**Glycine max LOC100780082, PfkB domain-containing protein**

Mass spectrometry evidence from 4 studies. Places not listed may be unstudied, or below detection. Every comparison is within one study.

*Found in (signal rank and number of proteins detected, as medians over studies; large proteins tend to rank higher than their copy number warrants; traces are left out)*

• root  no. 570 of 5500 (1 study)
• alternative protein food  no. 690 of 4300 (1 study)
• leaf  no. 1300 of 7200 (1 study)
• radicle  no. 1700 of 3100 (1 study)